## hsp70-5 (Hsp70-like protein), Neurospora crassa

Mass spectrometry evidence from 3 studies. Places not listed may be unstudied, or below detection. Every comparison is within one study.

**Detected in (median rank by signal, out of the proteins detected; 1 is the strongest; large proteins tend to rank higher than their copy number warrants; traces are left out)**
  conidia  no. 11 of 3600 (1 study)
  cultured cells  no. 20 of 3200 (2 studies, 15 to 24)
  mycelium  no. 36 of 3600 (1 study)